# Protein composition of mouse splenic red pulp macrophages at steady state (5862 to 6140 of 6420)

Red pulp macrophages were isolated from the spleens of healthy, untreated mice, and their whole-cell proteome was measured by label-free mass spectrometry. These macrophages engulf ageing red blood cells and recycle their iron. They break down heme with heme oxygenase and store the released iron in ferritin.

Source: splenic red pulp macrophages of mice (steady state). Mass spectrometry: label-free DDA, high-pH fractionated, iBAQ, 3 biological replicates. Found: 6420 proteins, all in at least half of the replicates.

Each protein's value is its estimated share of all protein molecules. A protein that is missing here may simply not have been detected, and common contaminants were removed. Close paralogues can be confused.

rank	gene	protein	share (ppm)
5862	Incenp	Inner centromere protein	0.51
5863	Nktr	NK-tumor recognition protein	0.51
5864	Spen	Msx2-interacting protein	0.51
5865	Efhc1	EF-hand domain-containing protein 1	0.51
5866	Esf1	ESF1 homolog	0.51
5867	Ppip5k2	Inositol hexakisphosphate and diphosphoinositol-pentakisphosphate kinase 2	0.51
5868	Limk1	LIM domain kinase 1	0.51
5869	Lck	Proto-oncogene tyrosine-protein kinase LCK	0.51
5870	Scyl3	Protein-associating with the carboxyl-terminal domain of ezrin	0.51
5871	Gins4	DNA replication complex GINS protein SLD5	0.5
5872	Hrg	Histidine-rich glycoprotein	0.5
5873	Smg7	Nonsense-mediated mRNA decay factor SMG7	0.5
5874	Med12	Mediator of RNA polymerase II transcription subunit 12	0.5
5875	Pros1	Vitamin K-dependent protein S	0.5
5876	Ssh1	Protein phosphatase Slingshot homolog 1	0.5
5877	Fam76a	Protein FAM76A	0.5
5878	2310022A10Rik	Uncharacterized protein C19orf47 homolog	0.5
5879	Nfx1	Transcriptional repressor NF-X1	0.5
5880	Lrrc32	Transforming growth factor beta activator LRRC32	0.49
5881	Gemin4	Gem (Nuclear organelle) associated protein 4	0.49
5882	Dennd5a	DENN domain-containing protein 5A	0.49
5883	Map2	Microtubule-associated protein 2	0.49
5884	Polr3b	DNA-directed RNA polymerase III subunit RPC2	0.49
5885	Lamc1	Laminin subunit gamma-1	0.49
5886	Mrtfb	Myocardin-related transcription factor B	0.49
5887	Cacul1	CDK2-associated and cullin domain-containing protein 1	0.49
5888	Dph2	2-(3-amino-3-carboxypropyl)histidine synthase subunit 2	0.49
5889	Znf366/Znf710	Zinc finger protein 366	0.49
5890	Tbc1d25	TBC1 domain family member 25	0.49
5891	Tubgcp4	Gamma-tubulin complex component 4	0.49
5892	Paxx	Protein PAXX	0.49
5893	P2ry10b	Putative P2Y purinoceptor 10	0.49
5894	Wdr6	tRNA (34-2'-O)-methyltransferase regulator WDR6	0.48
5895	Stambpl1	AMSH-like protease	0.48
5896	Foxk2	Forkhead box protein K2	0.48
5897	Osbpl7	Oxysterol-binding protein	0.48
5898	Cwf19l2	CWF19-like protein 2	0.48
5899	Upf2	Regulator of nonsense transcripts 2	0.48
5900	Mpv17	Mitochondrial inner membrane protein Mpv17	0.48
5901	Zbtb38	Zinc finger and BTB domain-containing protein 38	0.48
5902	Camkk2	Calcium/calmodulin-dependent protein kinase kinase 2	0.47
5903	Cxcr2	C-X-C chemokine receptor type 2	0.47
5904	Hyal1	Hyaluronidase-1	0.47
5905	Rbl2	Retinoblastoma-like protein 2	0.47
5906	Fbxl8	F-box/LRR-repeat protein 8	0.47
5907	Dcp1b	mRNA-decapping enzyme 1B	0.47
5908	Wbp4	WW domain-binding protein 4	0.47
5909	Sepsecs	O-phosphoseryl-tRNA(Sec) selenium transferase	0.47
5910	Dennd1b	DENN domain-containing protein 1B	0.47
5911	Ank2	Ankyrin-2	0.47
5912	Saal1	Protein SAAL1	0.47
5913	Farp1	FERM, ARHGEF and pleckstrin domain-containing protein 1	0.46
5914	Ube3b	Ubiquitin-protein ligase E3B	0.46
5915	Prim1	DNA primase small subunit	0.46
5916	Banp	Protein BANP	0.46
5917	Zc3h7b	Zinc finger CCCH type containing 7B	0.46
5918	Bag4	BAG family molecular chaperone regulator 4	0.46
5919	Specc1	Cytospin-B	0.46
5920	Taf3	Transcription initiation factor TFIID subunit 3	0.46
5921	Zfp91	E3 ubiquitin-protein ligase ZFP91	0.46
5922	Mical3	[F-actin]-monooxygenase MICAL3	0.46
5923	Iigp1c	Interferon inducible GTPase 1C	0.45
5924	Jak2	Tyrosine-protein kinase JAK2	0.45
5925	Cdyl2	Chromodomain Y-like protein 2	0.45
5926	Pex1	Peroxisomal ATPase PEX1	0.45
5927	Gramd2b	GRAM domain containing 2B	0.45
5928	Dnase1l1	Deoxyribonuclease-1-like 1	0.45
5929	Tnfrsf14	Tumor necrosis factor receptor superfamily member 14	0.45
5930	Ralgps2	Ras-specific guanine nucleotide-releasing factor RalGPS2	0.45
5931	Wiz	Protein Wiz	0.45
5932	R3hcc1l	Coiled-coil domain-containing protein R3HCC1L	0.45
5933	Polr3a	DNA-directed RNA polymerase	0.45
5934	Myo5a	Unconventional myosin-Va	0.45
5935	Cnnm4	Metal transporter CNNM4	0.45
5936	Tcp11l2	T-complex protein 11-like protein 2	0.45
5937	Bms1	BMS1 homolog, ribosome assembly protein (Yeast)	0.45
5938	Prkar2b	cAMP-dependent protein kinase type II-beta regulatory subunit	0.45
5939	Pcf11	Pre-mRNA cleavage complex 2 protein Pcf11	0.45
5940	Limk2	LIM domain kinase 2	0.44
5941	Scap	Sterol regulatory element-binding protein cleavage-activating protein	0.44
5942	Masp1	Mannan-binding lectin serine protease 1	0.44
5943	Spire1	Protein spire homolog 1	0.44
5944	Ecd	Protein ecdysoneless homolog	0.44
5945	Ccsap	Centriole, cilia and spindle-associated protein	0.44
5946	Tnip2	TNFAIP3-interacting protein 2	0.44
5947	Igfbp5	Insulin-like growth factor-binding protein 5	0.44
5948	Grpel2	GrpE protein homolog 2, mitochondrial	0.44
5949	Spryd3	SPRY domain containing 3	0.43
5950	Kdm3b	Lysine-specific demethylase 3B	0.43
5951	Sh3bp2	SH3 domain-binding protein 2	0.43
5952	Arl6	ADP-ribosylation factor-like protein 6	0.43
5953	Kifap3	Kinesin-associated protein 3	0.43
5954	Mrc2	C-type mannose receptor 2	0.43
5955	Ccnk	Cyclin-K	0.43
5956	Nos1ap	Carboxyl-terminal PDZ ligand of neuronal nitric oxide synthase protein	0.43
5957	Rpp38	Ribonuclease P protein subunit p38	0.43
5958	Plvap	Plasmalemma vesicle-associated protein	0.43
5959	Heatr6	HEAT repeat-containing protein 6	0.43
5960	Ipo11	Importin-11	0.43
5961	Sos2	Son of sevenless homolog 2	0.43
5962	Anapc1	Anaphase-promoting complex subunit 1	0.43
5963	Txlng	Gamma-taxilin	0.43
5964	Slc35e1	Solute carrier family 35 member E1	0.42
5965	Ahr	Aryl hydrocarbon receptor	0.42
5966	Bin3	Bridging integrator 3	0.42
5967	Mcoln1	Mucolipin-1	0.42
5968	Cic	Protein capicua homolog	0.42
5969	Ppp3cc	Serine/threonine-protein phosphatase 2B catalytic subunit gamma isoform	0.42
5970	Gpatch11	G patch domain-containing protein 11	0.42
5971	Gtf3c2	General transcription factor 3C polypeptide 2	0.42
5972	Supt20h	Transcription factor SPT20 homolog	0.42
5973	Gemin5	Gem-associated protein 5	0.42
5974	Sh3pxd2a	SH3 and PX domain-containing protein 2A	0.42
5975	Adcy3	Adenylate cyclase type 3	0.42
5976	Arhgef18	Rho guanine nucleotide exchange factor 18	0.41
5977	Tnxb	Tenascin X	0.41
5978	Gigyf2	GRB10-interacting GYF protein 2	0.41
5979	Dnaaf5	Dynein axonemal assembly factor 5	0.41
5980	Ccnyl1	Cyclin-Y-like protein 1	0.41
5981	Fbxo45	F-box/SPRY domain-containing protein 1	0.41
5982	Pm20d1	N-fatty-acyl-amino acid synthase/hydrolase PM20D1	0.41
5983	Nacc2	Nucleus accumbens-associated protein 2	0.41
5984	Arap3	Arf-GAP with Rho-GAP domain, ANK repeat and PH domain-containing protein 3	0.4
5985	Plekhg1	Pleckstrin homology domain containing, family G (with RhoGef domain) member 1	0.4
5986	Iqcb1	IQ calmodulin-binding motif-containing protein 1	0.4
5987	Tysnd1	Peroxisomal leader peptide-processing protease	0.4
5988	Fam210a	Protein FAM210A	0.4
5989	Snip1	Smad nuclear-interacting protein 1	0.4
5990	Aatf	Protein AATF	0.4
5991	Smg9	Nonsense-mediated mRNA decay factor SMG9	0.4
5992	Ggcx	Vitamin K-dependent gamma-carboxylase	0.4
5993	Zc3h4	Zinc finger CCCH domain-containing protein 4	0.4
5994	Rbm34	RNA-binding protein 34	0.4
5995	Neil1	Endonuclease 8-like 1	0.39
5996	Lama5	Laminin subunit alpha-5	0.39
5997	Wasl	Actin nucleation-promoting factor WASL	0.39
5998	Smn1	Survival motor neuron protein	0.39
5999	Pmvk	Phosphomevalonate kinase	0.39
6000	Elp5	Elongator complex protein 5	0.39
6001	Dgka	Diacylglycerol kinase alpha	0.39
6002	Fam174a	Membrane protein FAM174A	0.39
6003	Trip4	Activating signal cointegrator 1	0.39
6004	Mrpl55	Large ribosomal subunit protein mL55	0.39
6005	Cbx4	E3 SUMO-protein ligase CBX4	0.39
6006	Gtpbp2	GTP-binding protein 2	0.39
6007	Homer3	Homer protein homolog 3	0.39
6008	Fkrp	Ribitol 5-phosphate transferase FKRP	0.39
6009	Oasl2	2'-5'-oligoadenylate synthase-like protein 2	0.38
6010	Nol8	Nucleolar protein 8	0.38
6011	Tjap1	Tight junction-associated protein 1	0.38
6012	Enpp2	Autotaxin	0.38
6013	Lin9	Protein lin-9 homolog	0.38
6014	Zbtb45	Zinc finger and BTB domain-containing protein 45	0.38
6015	Mast3	Microtubule-associated serine/threonine-protein kinase 3	0.38
6016	Nudt7	Peroxisomal coenzyme A diphosphatase NUDT7	0.38
6017	Dennd1c	DENN domain-containing protein 1C	0.38
6018	Dhps	Deoxyhypusine synthase	0.38
6019	Uvssa	UV-stimulated scaffold protein A	0.38
6020	Afg3l1	Mitochondrial inner membrane m-AAA protease component AFG3L1	0.38
6021	Rcbtb1	RCC1 and BTB domain-containing protein 1	0.38
6022	Uhrf1	E3 ubiquitin-protein ligase UHRF1	0.38
6023	P2rx1	P2X purinoceptor 1	0.38
6024	Tbc1d23	TBC1 domain family member 23	0.38
6025	Rrm2b	Ribonucleoside-diphosphate reductase subunit M2 B	0.38
6026	Mipep	Mitochondrial intermediate peptidase	0.38
6027	Def6	Differentially expressed in FDCP 6	0.38
6028	Chd1	Chromodomain-helicase-DNA-binding protein 1	0.38
6029	Ephx2	Bifunctional epoxide hydrolase 2	0.38
6030	Parg	Poly(ADP-ribose) glycohydrolase	0.38
6031	Limd1	LIM domain-containing protein 1	0.38
6032	Foxo3	Forkhead box protein O3	0.38
6033	Madd	MAP kinase-activating death domain protein	0.37
6034	Ubr1	E3 ubiquitin-protein ligase UBR1	0.37
6035	Phf8	Histone lysine demethylase PHF8	0.37
6036	Exoc6b	Exocyst complex component 6B	0.37
6037	Tsen54	tRNA-splicing endonuclease subunit Sen54	0.37
6038	Hells	Lymphocyte-specific helicase	0.37
6039	Urb1	Nucleolar pre-ribosomal-associated protein 1	0.37
6040	Sik2	Serine/threonine-protein kinase SIK2	0.37
6041	Egfr	Epidermal growth factor receptor	0.37
6042	Eef2kmt	Protein-lysine N-methyltransferase EEF2KMT	0.37
6043	Tsku	Tsukushi	0.37
6044	Sesn2	Sestrin-2	0.37
6045	Zfp217	Zinc finger protein 217	0.36
6046	Nid1	Nidogen-1	0.36
6047	Xpo6	Exportin-6	0.36
6048	Prkcq	Protein kinase C theta type	0.36
6049	Polr1b	DNA-directed RNA polymerase I subunit RPA2	0.36
6050	Myo1b	Unconventional myosin-Ib	0.36
6051	Nsd3	Histone-lysine N-methyltransferase NSD3	0.36
6052	Nr2c1	Nuclear receptor subfamily 2 group C member 1	0.36
6053	Ipo8	Importin-8	0.36
6054	Gigyf1	GRB10-interacting GYF protein 1	0.36
6055	Nkrf	NF-kappa-B-repressing factor	0.36
6056	Ckm	Creatine kinase M-type	0.35
6057	Flt4	Vascular endothelial growth factor receptor 3	0.35
6058	Oma1	Metalloendopeptidase OMA1, mitochondrial	0.35
6059	Stard10	START domain-containing protein 10	0.35
6060	Fsaf1	40S small subunit processome assembly factor 1	0.35
6061	Itgb2l	Integrin beta-2-like protein	0.35
6062	Prmt9	Protein arginine N-methyltransferase 9	0.35
6063	Tab2	TGF-beta-activated kinase 1 and MAP3K7-binding protein 2	0.35
6064	Lrsam1	E3 ubiquitin-protein ligase LRSAM1	0.35
6065	Abat	4-aminobutyrate aminotransferase, mitochondrial	0.35
6066	Gcfc2	Intron Large complex component GCFC2	0.35
6067	Krt7	Keratin, type II cytoskeletal 7	0.35
6068	Trub1	Pseudouridylate synthase TRUB1	0.35
6069	Ttc14	Tetratricopeptide repeat protein 14	0.35
6070	Tln2	Talin-2	0.34
6071	Tgfb1i1	Transforming growth factor beta-1-induced transcript 1 protein	0.34
6072	Dmxl2	DmX-like protein 2	0.34
6073	Baz2b	Bromodomain adjacent to zinc finger domain protein 2B	0.34
6074	Myh10	Myosin-10	0.34
6075	Akap11	A kinase anchor protein 11	0.34
6076	Mast2	Microtubule-associated serine/threonine-protein kinase 2	0.34
6077	Zfyve19	Abscission/NoCut checkpoint regulator	0.34
6078	Cep85	Centrosomal protein of 85 kDa	0.33
6079	Smarcal1	SWI/SNF-related matrix-associated actin-dependent regulator of chromatin subfamily A-like protein 1	0.33
6080	Zfp512b	Zinc finger protein 512B	0.33
6081	Col12a1	Collagen alpha-1(XII) chain	0.33
6082	Ralgapa1	Ral GTPase-activating protein subunit alpha-1	0.33
6083	Pygm	Glycogen phosphorylase, muscle form	0.33
6084	Tyw5	tRNA wybutosine-synthesizing protein 5	0.33
6085	Alpl	Alkaline phosphatase, tissue-nonspecific isozyme	0.33
6086	R3hdm1	R3H domain containing 1	0.33
6087	Pias4	E3 SUMO-protein ligase PIAS4	0.33
6088	Rnf220	E3 ubiquitin-protein ligase Rnf220	0.33
6089	Maco1	Macoilin	0.33
6090	Secisbp2	Selenocysteine insertion sequence-binding protein 2	0.33
6091	Dph1	2-(3-amino-3-carboxypropyl)histidine synthase subunit 1	0.33
6092	Fbxo38	F-box only protein 38	0.33
6093	Azgp1	Zinc-alpha-2-glycoprotein	0.33
6094	Akap1	A-kinase anchor protein 1, mitochondrial	0.33
6095	Ell	RNA polymerase II elongation factor ELL	0.33
6096	Kmt2a	Histone-lysine N-methyltransferase 2A	0.32
6097	Epg5	Ectopic P granules protein 5 homolog	0.32
6098	Tbc1d14	TBC1 domain family member 14	0.32
6099	Msantd2	Myb/SANT-like DNA-binding domain-containing protein 2	0.32
6100	Ncoa1	Nuclear receptor coactivator 1	0.32
6101	Rai1	Retinoic acid-induced protein 1	0.32
6102	Sh3pxd2b	SH3 and PX domain-containing protein 2B	0.32
6103	Rnf216	E3 ubiquitin-protein ligase RNF216	0.32
6104	Tafazzin	Tafazzin	0.32
6105	Mttp	Microsomal triglyceride transfer protein large subunit	0.32
6106	Zfyve16	Zinc finger FYVE domain-containing protein 16	0.32
6107	Tmem26	Transmembrane protein 26	0.31
6108	Hax1	HCLS1-associated protein X-1	0.31
6109	Phactr4	Phosphatase and actin regulator 4	0.31
6110	Mtss1	Protein MTSS 1	0.31
6111	Mib1	E3 ubiquitin-protein ligase MIB1	0.31
6112	Usp30	Ubiquitin carboxyl-terminal hydrolase 30	0.31
6113	Csf2ra	Granulocyte-macrophage colony-stimulating factor receptor subunit alpha	0.31
6114	Klhl6	Kelch-like protein 6	0.31
6115	Kif16b	Kinesin-like protein KIF16B	0.31
6116	Rbbp8	DNA endonuclease RBBP8	0.31
6117	Shprh	E3 ubiquitin-protein ligase SHPRH	0.31
6118	Parva	Alpha-parvin	0.31
6119	Ncoa7	Nuclear receptor coactivator 7	0.31
6120	Nedd1	Protein NEDD1	0.31
6121	Naa16	N-alpha-acetyltransferase 16, NatA auxiliary subunit	0.31
6122	Ccnt1	Cyclin-T1	0.3
6123	Ppm1d	Protein phosphatase 1D	0.3
6124	Ofcc1	Ojoplano variant A	0.3
6125	Zer1	Protein zer-1 homolog	0.3
6126	Nf2	Merlin	0.3
6127	Bag3	BAG family molecular chaperone regulator 3	0.3
6128	Abtb3	Ankyrin repeat- and BTB/POZ domain-containing protein 3	0.3
6129	Cnnm2	Metal transporter CNNM2	0.3
6130	Tcf20	Transcription factor 20	0.3
6131	Foxo1	Forkhead box protein O1	0.3
6132	Tcf25	Ribosome quality control complex subunit TCF25	0.3
6133	Ltbp4	Latent-transforming growth factor beta-binding protein 4	0.3
6134	Pik3ca	Phosphatidylinositol 4,5-bisphosphate 3-kinase catalytic subunit alpha isoform	0.3
6135	Mtmr10	Myotubularin-related protein 10	0.3
6136	Zftraf1	Zinc finger TRAF-type-containing protein 1	0.29
6137	Mbip	MAP3K12-binding inhibitory protein 1	0.29
6138	Cep350	Centrosome-associated protein 350	0.29
6139	Ptprg	Receptor-type tyrosine-protein phosphatase gamma	0.29
6140	Slc37a4	Solute carrier family 37 (Glucose-6-phosphate transporter), member 4	0.29